# Proteins in the culture supernatant of Bacillus amyloliquefaciens strain Ba168 [1-279 of 559]

Bacillus amyloliquefaciens Ba168 is a soil bacterium used as a biocontrol agent against plant pathogens, including Penicillium expansum, the cause of apple blue mould. The strain was grown in liquid culture for 72 hours. Proteins in the cell-free broth were concentrated by ammonium sulfate precipitation and identified by LC-MS/MS to catalogue candidate antimicrobial proteins. Flagellin, the subunit of the bacterial flagellar filament, was singled out in this work as an antifungal protein.

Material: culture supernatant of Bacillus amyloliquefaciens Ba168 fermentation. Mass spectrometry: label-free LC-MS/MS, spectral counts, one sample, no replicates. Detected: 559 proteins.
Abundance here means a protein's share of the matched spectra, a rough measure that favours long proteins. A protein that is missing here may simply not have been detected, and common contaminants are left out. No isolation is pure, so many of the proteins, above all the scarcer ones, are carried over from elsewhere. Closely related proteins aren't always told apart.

{"Gene": "BKP66_08155", "Protein": "Flagellin", "Amount (%)": 3.5}
{"Gene": "PV946_07980", "Protein": "PQQ-binding-like beta-propeller repeat protein", "Amount (%)": 1.3}
{"Gene": "PV946_12300", "Protein": "S8 family serine peptidase", "Amount (%)": 0.79}
{"Gene": "trxA", "Protein": "Thioredoxin", "Amount (%)": 0.79}
{"Gene": "acnA", "Protein": "Aconitate hydratase", "Amount (%)": 0.75}
{"Gene": "tuf", "Protein": "Elongation factor Tu", "Amount (%)": 0.73}
{"Gene": "rapX", "Protein": "Response regulator aspartate phosphatase RapX", "Amount (%)": 0.69}
{"Gene": "rpoC", "Protein": "DNA-directed RNA polymerase subunit beta'", "Amount (%)": 0.67}
{"Gene": "rpoB", "Protein": "DNA-directed RNA polymerase subunit beta", "Amount (%)": 0.67}
{"Gene": "ggt", "Protein": "Glutathione hydrolase proenzyme", "Amount (%)": 0.65}
{"Gene": "dhaS", "Protein": "Aldehyde dehydrogenase", "Amount (%)": 0.61}
{"Gene": "srfAB", "Protein": "Surfactin synthetase B", "Amount (%)": 0.61}
{"Gene": "groL", "Protein": "Chaperonin GroEL", "Amount (%)": 0.58}
{"Gene": "PV946_19580", "Protein": "Multifunctional 2',3'-cyclic-nucleotide 2'-phosphodiesterase/3'-nucleotidase/5'-nucleotidase", "Amount (%)": 0.56}
{"Gene": "gltB", "Protein": "Glutamate synthase large subunit", "Amount (%)": 0.54}
{"Gene": "BKP66_13560", "Protein": "6-phosphogluconate dehydrogenase, decarboxylating", "Amount (%)": 0.52}
{"Gene": "dnaK", "Protein": "Chaperone protein DnaK", "Amount (%)": 0.52}
{"Gene": "prsA", "Protein": "Foldase protein PrsA", "Amount (%)": 0.52}
{"Gene": "PV946_01115", "Protein": "PBP1A family penicillin-binding protein", "Amount (%)": 0.5}
{"Gene": "Q70K07", "Protein": "Uncharacterized protein", "Amount (%)": 0.5}
{"Gene": "odhA", "Protein": "2-oxoglutarate dehydrogenase E1 component", "Amount (%)": 0.5}
{"Gene": "fusA", "Protein": "Elongation factor G", "Amount (%)": 0.5}
{"Gene": "PV946_17395", "Protein": "Stress protein", "Amount (%)": 0.48}
{"Gene": "degU", "Protein": "DNA-binding response regulator", "Amount (%)": 0.46}
{"Gene": "PV946_19395", "Protein": "Pectate lyase", "Amount (%)": 0.46}
{"Gene": "sucC", "Protein": "Succinate--CoA ligase", "Amount (%)": 0.44}
{"Gene": "BKP66_11235", "Protein": "Isocitrate dehydrogenase", "Amount (%)": 0.44}
{"Gene": "ynfF", "Protein": "Glucuronoxylanase XynC", "Amount (%)": 0.44}
{"Gene": "PV946_17635", "Protein": "S1C family serine protease", "Amount (%)": 0.44}
{"Gene": "difI", "Protein": "Polyketide synthase type I", "Amount (%)": 0.42}
{"Gene": "PV946_06670", "Protein": "Fructose-bisphosphate aldolase", "Amount (%)": 0.42}
{"Gene": "greA", "Protein": "Transcription elongation factor GreA", "Amount (%)": 0.4}
{"Gene": "atpA", "Protein": "ATP synthase subunit alpha", "Amount (%)": 0.4}
{"Gene": "PV946_14480", "Protein": "Lytic polysaccharide monooxygenase", "Amount (%)": 0.4}
{"Gene": "H2O1_2825", "Protein": "Nitrite reductase", "Amount (%)": 0.4}
{"Gene": "pgk", "Protein": "Phosphoglycerate kinase", "Amount (%)": 0.38}
{"Gene": "rny", "Protein": "Ribonuclease Y", "Amount (%)": 0.38}
{"Gene": "glyA", "Protein": "Serine hydroxymethyltransferase", "Amount (%)": 0.36}
{"Gene": "glnA", "Protein": "Glutamine synthetase", "Amount (%)": 0.36}
{"Gene": "clpC", "Protein": "ATP-dependent protease ATP-binding subunit ClpC", "Amount (%)": 0.36}
{"Gene": "atpD", "Protein": "ATP synthase subunit beta", "Amount (%)": 0.36}
{"Gene": "eno", "Protein": "Enolase", "Amount (%)": 0.36}
{"Gene": "bamA", "Protein": "Bacillomycin D hybrid PKS/NRPS BamA", "Amount (%)": 0.36}
{"Gene": "guaB", "Protein": "Inosine-5'-monophosphate dehydrogenase", "Amount (%)": 0.33}
{"Gene": "ftsH", "Protein": "ATP-dependent zinc metalloprotease FtsH", "Amount (%)": 0.33}
{"Gene": "PV946_09955", "Protein": "Trypsin-like peptidase domain-containing protein", "Amount (%)": 0.33}
{"Gene": "PV946_07930", "Protein": "Aldo/keto reductase", "Amount (%)": 0.33}
{"Gene": "ilvC", "Protein": "Ketol-acid reductoisomerase (NADP(+))", "Amount (%)": 0.31}
{"Gene": "PV946_11830", "Protein": "Aspartate aminotransferase family protein", "Amount (%)": 0.31}
{"Gene": "BKP66_11565", "Protein": "succinate dehydrogenase", "Amount (%)": 0.31}
{"Gene": "rplB", "Protein": "Large ribosomal subunit protein uL2", "Amount (%)": 0.31}
{"Gene": "PV946_17565", "Protein": "PspA/IM30 family protein", "Amount (%)": 0.31}
{"Gene": "rnj", "Protein": "Ribonuclease J", "Amount (%)": 0.31}
{"Gene": "gap", "Protein": "Glyceraldehyde-3-phosphate dehydrogenase", "Amount (%)": 0.31}
{"Gene": "rpsA", "Protein": "Small ribosomal subunit protein bS1 homolog", "Amount (%)": 0.29}
{"Gene": "hslU", "Protein": "ATP-dependent protease ATPase subunit HslU", "Amount (%)": 0.29}
{"Gene": "pyc", "Protein": "Pyruvate carboxylase", "Amount (%)": 0.29}
{"Gene": "PV946_09805", "Protein": "S8 family peptidase", "Amount (%)": 0.29}
{"Gene": "PV946_16535", "Protein": "Alpha-amylase", "Amount (%)": 0.29}
{"Gene": "metE", "Protein": "5-methyltetrahydropteroyltriglutamate--homocysteine methyltransferase", "Amount (%)": 0.29}
{"Gene": "PV946_02000", "Protein": "Tripeptidase T", "Amount (%)": 0.29}
{"Gene": "bglS", "Protein": "Beta-glucanase", "Amount (%)": 0.29}
{"Gene": "PV946_18650", "Protein": "DinB family protein", "Amount (%)": 0.29}
{"Gene": "divIVA", "Protein": "Septum formation initiator", "Amount (%)": 0.27}
{"Gene": "BKP66_10315", "Protein": "Biofilm hydrophobic layer component", "Amount (%)": 0.27}
{"Gene": "BKP66_09235", "Protein": "Oxalate decarboxylase", "Amount (%)": 0.27}
{"Gene": "phyC", "Protein": "3-phytase", "Amount (%)": 0.27}
{"Gene": "rpsL", "Protein": "Small ribosomal subunit protein uS12", "Amount (%)": 0.27}
{"Gene": "sucD", "Protein": "Succinate--CoA ligase", "Amount (%)": 0.27}
{"Gene": "rpsD", "Protein": "Small ribosomal subunit protein uS4", "Amount (%)": 0.27}
{"Gene": "ptsP", "Protein": "Phosphoenolpyruvate-protein phosphotransferase", "Amount (%)": 0.27}
{"Gene": "rplO", "Protein": "Large ribosomal subunit protein uL15", "Amount (%)": 0.27}
{"Gene": "rplJ", "Protein": "Large ribosomal subunit protein uL10", "Amount (%)": 0.27}
{"Gene": "H2O1_2810", "Protein": "Polyketide synthase module-related protein", "Amount (%)": 0.27}
{"Gene": "pyk", "Protein": "Pyruvate kinase", "Amount (%)": 0.27}
{"Gene": "purB", "Protein": "Adenylosuccinate lyase", "Amount (%)": 0.27}
{"Gene": "rpsG", "Protein": "Small ribosomal subunit protein uS7", "Amount (%)": 0.25}
{"Gene": "hemL", "Protein": "Glutamate-1-semialdehyde 2,1-aminomutase", "Amount (%)": 0.25}
{"Gene": "rpsE", "Protein": "Small ribosomal subunit protein uS5", "Amount (%)": 0.25}
{"Gene": "BKP66_00485", "Protein": "Endo-1,4-beta-xylanase", "Amount (%)": 0.25}
{"Gene": "PV946_09025", "Protein": "Tat pathway signal sequence domain protein", "Amount (%)": 0.25}
{"Gene": "rpsC", "Protein": "Small ribosomal subunit protein uS3", "Amount (%)": 0.25}
{"Gene": "rplA", "Protein": "Large ribosomal subunit protein uL1", "Amount (%)": 0.25}
{"Gene": "PV946_06475", "Protein": "VWA domain-containing protein", "Amount (%)": 0.25}
{"Gene": "BKP66_02160", "Protein": "Dihydrolipoyl dehydrogenase", "Amount (%)": 0.25}
{"Gene": "trpB", "Protein": "Tryptophan synthase beta chain", "Amount (%)": 0.25}
{"Gene": "BKP66_14005", "Protein": "Glutamate dehydrogenase", "Amount (%)": 0.23}
{"Gene": "serA", "Protein": "D-3-phosphoglycerate dehydrogenase", "Amount (%)": 0.23}
{"Gene": "rpsB", "Protein": "Small ribosomal subunit protein uS2", "Amount (%)": 0.23}
{"Gene": "pnp", "Protein": "Polyribonucleotide nucleotidyltransferase", "Amount (%)": 0.23}
{"Gene": "BKP66_09725", "Protein": "Homoserine dehydrogenase", "Amount (%)": 0.23}
{"Gene": "infB", "Protein": "Translation initiation factor IF-2", "Amount (%)": 0.23}
{"Gene": "BKP66_08810", "Protein": "NAD-dependent dehydratase", "Amount (%)": 0.23}
{"Gene": "tkt", "Protein": "Transketolase", "Amount (%)": 0.23}
{"Gene": "PV946_03305", "Protein": "SH3 domain-containing protein", "Amount (%)": 0.23}
{"Gene": "rpmC", "Protein": "Large ribosomal subunit protein uL29", "Amount (%)": 0.23}
{"Gene": "rpsS", "Protein": "Small ribosomal subunit protein uS19", "Amount (%)": 0.23}
{"Gene": "PV946_18575", "Protein": "Type 1 glutamine amidotransferase", "Amount (%)": 0.23}
{"Gene": "BKP66_18175", "Protein": "General stress protein", "Amount (%)": 0.23}
{"Gene": "citZ", "Protein": "Citrate synthase", "Amount (%)": 0.23}
{"Gene": "mreB", "Protein": "Cell shape-determining protein MreB", "Amount (%)": 0.23}
{"Gene": "tsf", "Protein": "Elongation factor Ts", "Amount (%)": 0.23}
{"Gene": "galE", "Protein": "UDP-glucose 4-epimerase", "Amount (%)": 0.23}
{"Gene": "PV946_10230", "Protein": "DinB family protein", "Amount (%)": 0.23}
{"Gene": "rplI", "Protein": "Large ribosomal subunit protein bL9", "Amount (%)": 0.23}
{"Gene": "metK", "Protein": "S-adenosylmethionine synthase", "Amount (%)": 0.23}
{"Gene": "rplR", "Protein": "Large ribosomal subunit protein uL18", "Amount (%)": 0.23}
{"Gene": "PV946_18810", "Protein": "2,3-butanediol dehydrogenase", "Amount (%)": 0.23}
{"Gene": "PV946_07170", "Protein": "S8 family serine peptidase", "Amount (%)": 0.23}
{"Gene": "PV946_17860", "Protein": "MerR family transcriptional regulator", "Amount (%)": 0.23}
{"Gene": "tig", "Protein": "Trigger factor", "Amount (%)": 0.23}
{"Gene": "PV946_14535", "Protein": "Uncharacterized protein", "Amount (%)": 0.23}
{"Gene": "frr", "Protein": "Ribosome-recycling factor", "Amount (%)": 0.23}
{"Gene": "rpmE", "Protein": "Large ribosomal subunit protein bL31", "Amount (%)": 0.21}
{"Gene": "alsS", "Protein": "Alpha-acetolactate synthase", "Amount (%)": 0.21}
{"Gene": "nadC", "Protein": "Probable nicotinate-nucleotide pyrophosphorylase [carboxylating]", "Amount (%)": 0.21}
{"Gene": "ahpC", "Protein": "Alkyl hydroperoxide reductase C", "Amount (%)": 0.21}
{"Gene": "ftsZ", "Protein": "Cell division protein FtsZ", "Amount (%)": 0.21}
{"Gene": "tpiA", "Protein": "Triosephosphate isomerase", "Amount (%)": 0.21}
{"Gene": "pdxS", "Protein": "Pyridoxal 5'-phosphate synthase subunit PdxS", "Amount (%)": 0.21}
{"Gene": "PV946_00355", "Protein": "LysM peptidoglycan-binding domain-containing protein", "Amount (%)": 0.21}
{"Gene": "hbs", "Protein": "DNA-binding protein", "Amount (%)": 0.21}
{"Gene": "PV946_10870", "Protein": "Peptide-binding protein", "Amount (%)": 0.21}
{"Gene": "difL", "Protein": "Polyketide synthase type I", "Amount (%)": 0.21}
{"Gene": "fsa", "Protein": "Probable transaldolase", "Amount (%)": 0.21}
{"Gene": "spoVG", "Protein": "Putative septation protein SpoVG", "Amount (%)": 0.21}
{"Gene": "odhB", "Protein": "Dihydrolipoyllysine-residue succinyltransferase component of 2-oxoglutarate dehydrogenase complex", "Amount (%)": 0.21}
{"Gene": "pgi", "Protein": "Glucose-6-phosphate isomerase", "Amount (%)": 0.21}
{"Gene": "PV946_20730", "Protein": "Glycoside hydrolase family 18 protein", "Amount (%)": 0.21}
{"Gene": "BKP66_10970", "Protein": "acetate--CoA ligase", "Amount (%)": 0.21}
{"Gene": "BKP66_13835", "Protein": "Peptidyl-prolyl cis-trans isomerase", "Amount (%)": 0.21}
{"Gene": "coxB", "Protein": "Cytochrome c oxidase subunit 2", "Amount (%)": 0.21}
{"Gene": "PV946_17900", "Protein": "Endonuclease", "Amount (%)": 0.19}
{"Gene": "cspC", "Protein": "Cold shock protein CspC", "Amount (%)": 0.19}
{"Gene": "cspB", "Protein": "Cold shock-like protein CspB", "Amount (%)": 0.19}
{"Gene": "sodA", "Protein": "Superoxide dismutase", "Amount (%)": 0.19}
{"Gene": "pdhC", "Protein": "Dihydrolipoamide acetyltransferase component of pyruvate dehydrogenase complex", "Amount (%)": 0.19}
{"Gene": "accD", "Protein": "Acetyl-coenzyme A carboxylase carboxyl transferase subunit beta", "Amount (%)": 0.19}
{"Gene": "BKP66_08000", "Protein": "UTP--glucose-1-phosphate uridylyltransferase", "Amount (%)": 0.19}
{"Gene": "PV946_15010", "Protein": "YdhK family protein", "Amount (%)": 0.19}
{"Gene": "infC", "Protein": "Translation initiation factor IF-3", "Amount (%)": 0.19}
{"Gene": "rpsI", "Protein": "Small ribosomal subunit protein uS9", "Amount (%)": 0.19}
{"Gene": "qoxA", "Protein": "Quinol oxidase subunit 2", "Amount (%)": 0.19}
{"Gene": "mdh", "Protein": "Malate dehydrogenase", "Amount (%)": 0.19}
{"Gene": "sufD", "Protein": "Fe-S cluster assembly protein SufD", "Amount (%)": 0.19}
{"Gene": "gatB", "Protein": "Aspartyl/glutamyl-tRNA(Asn/Gln) amidotransferase subunit B", "Amount (%)": 0.19}
{"Gene": "PV946_17855", "Protein": "Sporulation delaying protein family toxin", "Amount (%)": 0.19}
{"Gene": "rnjB", "Protein": "Ribonuclease J", "Amount (%)": 0.19}
{"Gene": "thiC", "Protein": "Phosphomethylpyrimidine synthase", "Amount (%)": 0.19}
{"Gene": "PV946_03545", "Protein": "LysM peptidoglycan-binding domain-containing protein", "Amount (%)": 0.19}
{"Gene": "PV946_04160", "Protein": "Malic enzyme-like NAD(P)-binding protein", "Amount (%)": 0.19}
{"Gene": "sdhB", "Protein": "succinate dehydrogenase", "Amount (%)": 0.19}
{"Gene": "gutB1", "Protein": "GutB1", "Amount (%)": 0.19}
{"Gene": "A0A173FE45", "Protein": "Neutral metalloproteinase", "Amount (%)": 0.19}
{"Gene": "rpsM", "Protein": "Small ribosomal subunit protein uS13", "Amount (%)": 0.19}
{"Gene": "PV946_11365", "Protein": "M42 family metallopeptidase", "Amount (%)": 0.19}
{"Gene": "ilvB", "Protein": "Acetolactate synthase", "Amount (%)": 0.19}
{"Gene": "PV946_10305", "Protein": "Glycosyltransferase", "Amount (%)": 0.19}
{"Gene": "PV946_01880", "Protein": "Type I polyketide synthase", "Amount (%)": 0.19}
{"Gene": "ilvD", "Protein": "Dihydroxy-acid dehydratase", "Amount (%)": 0.19}
{"Gene": "pdhA", "Protein": "Pyruvate dehydrogenase E1 component subunit alpha", "Amount (%)": 0.19}
{"Gene": "metS", "Protein": "Methionine--tRNA ligase", "Amount (%)": 0.17}
{"Gene": "alaS", "Protein": "Alanine--tRNA ligase", "Amount (%)": 0.17}
{"Gene": "tpx", "Protein": "Thiol peroxidase", "Amount (%)": 0.17}
{"Gene": "BKP66_04805", "Protein": "D-alanine aminotransferase", "Amount (%)": 0.17}
{"Gene": "fumC", "Protein": "Fumarate hydratase class II", "Amount (%)": 0.17}
{"Gene": "bla", "Protein": "Beta-lactamase", "Amount (%)": 0.17}
{"Gene": "PV946_06000", "Protein": "LCP family protein", "Amount (%)": 0.17}
{"Gene": "namA", "Protein": "NADPH dehydrogenase", "Amount (%)": 0.17}
{"Gene": "hemB", "Protein": "Delta-aminolevulinic acid dehydratase", "Amount (%)": 0.17}
{"Gene": "BKP66_03255", "Protein": "DUF1641 domain-containing protein", "Amount (%)": 0.17}
{"Gene": "BKP66_08805", "Protein": "UDP-4-amino-4, 6-dideoxy-N-acetyl-beta-L-altrosamine transaminase", "Amount (%)": 0.17}
{"Gene": "BKP66_03880", "Protein": "Enoyl-[acyl-carrier-protein] reductase", "Amount (%)": 0.17}
{"Gene": "tasA", "Protein": "TasA", "Amount (%)": 0.17}
{"Gene": "secA", "Protein": "Protein translocase subunit SecA", "Amount (%)": 0.17}
{"Gene": "aspS", "Protein": "Aspartate--tRNA(Asp/Asn) ligase", "Amount (%)": 0.17}
{"Gene": "alsD", "Protein": "Alpha-acetolactate decarboxylase", "Amount (%)": 0.17}
{"Gene": "sigA", "Protein": "RNA polymerase sigma factor SigA", "Amount (%)": 0.17}
{"Gene": "pheS", "Protein": "Phenylalanine--tRNA ligase alpha subunit", "Amount (%)": 0.17}
{"Gene": "dapA", "Protein": "4-hydroxy-tetrahydrodipicolinate synthase", "Amount (%)": 0.17}
{"Gene": "thrC", "Protein": "Threonine synthase", "Amount (%)": 0.17}
{"Gene": "PV946_11805", "Protein": "Phosphoglucomutase", "Amount (%)": 0.17}
{"Gene": "argS", "Protein": "Arginine--tRNA ligase", "Amount (%)": 0.17}
{"Gene": "cshA", "Protein": "DEAD-box ATP-dependent RNA helicase CshA", "Amount (%)": 0.17}
{"Gene": "PV946_18385", "Protein": "BMP family protein", "Amount (%)": 0.17}
{"Gene": "PV946_06385", "Protein": "M23 family metallopeptidase", "Amount (%)": 0.17}
{"Gene": "rplM", "Protein": "Large ribosomal subunit protein uL13", "Amount (%)": 0.17}
{"Gene": "PV946_17650", "Protein": "M3 family oligoendopeptidase", "Amount (%)": 0.17}
{"Gene": "ribH", "Protein": "6,7-dimethyl-8-ribityllumazine synthase", "Amount (%)": 0.15}
{"Gene": "purA", "Protein": "Adenylosuccinate synthetase", "Amount (%)": 0.15}
{"Gene": "BKP66_08830", "Protein": "Acetylglucosaminylphosphatidylinositol deacetylase", "Amount (%)": 0.15}
{"Gene": "rplX", "Protein": "Large ribosomal subunit protein uL24", "Amount (%)": 0.15}
{"Gene": "yumC", "Protein": "Ferredoxin--NADP reductase", "Amount (%)": 0.15}
{"Gene": "PV946_16895", "Protein": "DUF4879 domain-containing protein", "Amount (%)": 0.15}
{"Gene": "cspD", "Protein": "Cold-shock protein", "Amount (%)": 0.15}
{"Gene": "clpP", "Protein": "ATP-dependent Clp protease proteolytic subunit", "Amount (%)": 0.15}
{"Gene": "folD", "Protein": "Bifunctional protein FolD", "Amount (%)": 0.15}
{"Gene": "rpsJ", "Protein": "Small ribosomal subunit protein uS10", "Amount (%)": 0.15}
{"Gene": "gntK", "Protein": "Gluconokinase", "Amount (%)": 0.15}
{"Gene": "pepT", "Protein": "Peptidase T", "Amount (%)": 0.15}
{"Gene": "rplW", "Protein": "Large ribosomal subunit protein uL23", "Amount (%)": 0.15}
{"Gene": "nadA", "Protein": "Quinolinate synthase", "Amount (%)": 0.15}
{"Gene": "PV946_00025", "Protein": "IseA DL-endopeptidase inhibitor family protein", "Amount (%)": 0.15}
{"Gene": "PV946_17400", "Protein": "Aldo/keto reductase", "Amount (%)": 0.15}
{"Gene": "PV946_11240", "Protein": "UPF0145 protein PV946_11240", "Amount (%)": 0.15}
{"Gene": "cysI", "Protein": "Sulfite reductase", "Amount (%)": 0.15}
{"Gene": "spoIVA", "Protein": "Stage IV sporulation protein A", "Amount (%)": 0.15}
{"Gene": "B9U225", "Protein": "subtilisin", "Amount (%)": 0.15}
{"Gene": "PV946_04275", "Protein": "Acyl--CoA ligase", "Amount (%)": 0.15}
{"Gene": "menB", "Protein": "1,4-dihydroxy-2-naphthoyl-CoA synthase", "Amount (%)": 0.15}
{"Gene": "asnS", "Protein": "Asparagine--tRNA ligase", "Amount (%)": 0.15}
{"Gene": "BKP66_15210", "Protein": "Glutamate synthase", "Amount (%)": 0.15}
{"Gene": "BKP66_15795", "Protein": "Alanine racemase", "Amount (%)": 0.15}
{"Gene": "PV946_10845", "Protein": "Peptide ABC transporter substrate-binding protein", "Amount (%)": 0.15}
{"Gene": "leuS", "Protein": "Leucine--tRNA ligase", "Amount (%)": 0.15}
{"Gene": "PV946_07735", "Protein": "Pectate lyase", "Amount (%)": 0.15}
{"Gene": "prfB", "Protein": "Peptide chain release factor 2", "Amount (%)": 0.15}
{"Gene": "PV946_19070", "Protein": "Efflux RND transporter permease subunit", "Amount (%)": 0.15}
{"Gene": "PV946_15705", "Protein": "Outer membrane lipoprotein carrier protein LolA", "Amount (%)": 0.15}
{"Gene": "nusA", "Protein": "Transcription termination/antitermination protein NusA", "Amount (%)": 0.15}
{"Gene": "PV946_16575", "Protein": "Toxic anion resistance protein", "Amount (%)": 0.15}
{"Gene": "glpX", "Protein": "Fructose-1,6-bisphosphatase", "Amount (%)": 0.15}
{"Gene": "PV946_07795", "Protein": "Pyrimidine-nucleoside phosphorylase", "Amount (%)": 0.15}
{"Gene": "PV946_01620", "Protein": "DUF1002 domain-containing protein", "Amount (%)": 0.15}
{"Gene": "sufC", "Protein": "Fe-S cluster assembly ATPase SufC", "Amount (%)": 0.15}
{"Gene": "PV946_07745", "Protein": "Universal stress protein", "Amount (%)": 0.13}
{"Gene": "PV946_18815", "Protein": "RlpA-like double-psi beta-barrel domain-containing protein", "Amount (%)": 0.13}
{"Gene": "atpF", "Protein": "ATP synthase subunit b", "Amount (%)": 0.13}
{"Gene": "PV946_16555", "Protein": "Glycine betaine ABC transporter substrate-binding protein", "Amount (%)": 0.13}
{"Gene": "PV946_15950", "Protein": "Pyridoxamine 5'-phosphate oxidase family protein", "Amount (%)": 0.13}
{"Gene": "asd", "Protein": "Aspartate-semialdehyde dehydrogenase", "Amount (%)": 0.13}
{"Gene": "BKP66_10935", "Protein": "Chorismate mutase", "Amount (%)": 0.13}
{"Gene": "BKP66_03250", "Protein": "Pyridine nucleotide-disulfide oxidoreductase", "Amount (%)": 0.13}
{"Gene": "der", "Protein": "GTPase Der", "Amount (%)": 0.13}
{"Gene": "msrA", "Protein": "Peptide methionine sulfoxide reductase MsrA", "Amount (%)": 0.13}
{"Gene": "recA", "Protein": "Protein RecA", "Amount (%)": 0.13}
{"Gene": "rpiB", "Protein": "Ribose 5-phosphate isomerase B", "Amount (%)": 0.13}
{"Gene": "qoxB", "Protein": "Quinol oxidase subunit 1", "Amount (%)": 0.13}
{"Gene": "ndk", "Protein": "Nucleoside diphosphate kinase", "Amount (%)": 0.13}
{"Gene": "rpsU", "Protein": "Small ribosomal subunit protein bS21", "Amount (%)": 0.13}
{"Gene": "rpsT", "Protein": "Small ribosomal subunit protein bS20", "Amount (%)": 0.13}
{"Gene": "rplT", "Protein": "Large ribosomal subunit protein bL20", "Amount (%)": 0.13}
{"Gene": "rpsH", "Protein": "Small ribosomal subunit protein uS8", "Amount (%)": 0.13}
{"Gene": "PV946_11575", "Protein": "UPF0342 protein PV946_11575", "Amount (%)": 0.13}
{"Gene": "infA", "Protein": "Translation initiation factor IF-1", "Amount (%)": 0.13}
{"Gene": "rpmG", "Protein": "Large ribosomal subunit protein bL33", "Amount (%)": 0.13}
{"Gene": "BKP66_02545", "Protein": "Phosphocarrier protein HPr", "Amount (%)": 0.13}
{"Gene": "PV946_11775", "Protein": "LysM peptidoglycan-binding domain-containing protein", "Amount (%)": 0.13}
{"Gene": "bglC", "Protein": "Endoglucanase", "Amount (%)": 0.13}
{"Gene": "dapD", "Protein": "2,3,4,5-tetrahydropyridine-2,6-dicarboxylate N-acetyltransferase", "Amount (%)": 0.13}
{"Gene": "ezrA", "Protein": "Septation ring formation regulator EzrA", "Amount (%)": 0.13}
{"Gene": "bcp", "Protein": "thioredoxin-dependent peroxiredoxin", "Amount (%)": 0.13}
{"Gene": "mbl", "Protein": "Cell shape-determining protein MreB", "Amount (%)": 0.13}
{"Gene": "PV946_00465", "Protein": "C-terminal processing peptidase", "Amount (%)": 0.13}
{"Gene": "gatA", "Protein": "Glutamyl-tRNA(Gln) amidotransferase subunit A", "Amount (%)": 0.13}
{"Gene": "lysS", "Protein": "Lysine--tRNA ligase", "Amount (%)": 0.13}
{"Gene": "BKP66_19380", "Protein": "Cysteine synthase", "Amount (%)": 0.13}
{"Gene": "opuCA", "Protein": "Quaternary amine transport ATP-binding protein", "Amount (%)": 0.13}
{"Gene": "flgL", "Protein": "Flagellar hook-associated protein FlgL", "Amount (%)": 0.13}
{"Gene": "glpD", "Protein": "Glycerol-3-phosphate dehydrogenase", "Amount (%)": 0.13}
{"Gene": "chdC", "Protein": "Coproheme decarboxylase", "Amount (%)": 0.13}
{"Gene": "PV946_07590", "Protein": "5-methyltetrahydropteroyltriglutamate--homocysteine S-methyltransferase", "Amount (%)": 0.13}
{"Gene": "PV946_10100", "Protein": "Phage tail sheath family protein", "Amount (%)": 0.13}
{"Gene": "PV946_01140", "Protein": "Aminotransferase", "Amount (%)": 0.13}
{"Gene": "ahpF", "Protein": "NADH dehydrogenase", "Amount (%)": 0.13}
{"Gene": "PV946_10690", "Protein": "CotO family spore coat protein", "Amount (%)": 0.13}
{"Gene": "PV946_10605", "Protein": "Putative phosphoesterase PV946_10605", "Amount (%)": 0.13}
{"Gene": "accC", "Protein": "Biotin carboxylase", "Amount (%)": 0.13}
{"Gene": "valS", "Protein": "Valine--tRNA ligase", "Amount (%)": 0.13}
{"Gene": "luxS", "Protein": "S-ribosylhomocysteine lyase", "Amount (%)": 0.13}
{"Gene": "PV946_02300", "Protein": "Xaa-Pro peptidase family protein", "Amount (%)": 0.13}
{"Gene": "rplQ", "Protein": "Large ribosomal subunit protein bL17", "Amount (%)": 0.13}
{"Gene": "rplN", "Protein": "Large ribosomal subunit protein uL14", "Amount (%)": 0.13}
{"Gene": "ruvX", "Protein": "Putative pre-16S rRNA nuclease", "Amount (%)": 0.13}
{"Gene": "codY", "Protein": "Global transcriptional regulator CodY", "Amount (%)": 0.13}
{"Gene": "pepA", "Protein": "Probable cytosol aminopeptidase", "Amount (%)": 0.13}
{"Gene": "rplC", "Protein": "Large ribosomal subunit protein uL3", "Amount (%)": 0.13}
{"Gene": "rplF", "Protein": "Large ribosomal subunit protein uL6", "Amount (%)": 0.13}
{"Gene": "BKP66_15840", "Protein": "Thioredoxin", "Amount (%)": 0.13}

Flagellin leads the list. Secreted hydrolases and plant cell-wall-degrading enzymes also appear, among them S8 and S1C serine proteases, pectate lyase, glucuronoxylanase XynC, a lytic polysaccharide monooxygenase and an arabinogalactan galactanase, alongside the large synthetases for surfactin, bacillomycin D and polyketides. Many cytoplasmic proteins such as elongation factor Tu, GroEL, DnaK and RNA polymerase subunits are also abundant, most likely released by cell lysis during the long culture, and spectral counts tend to favour very large proteins.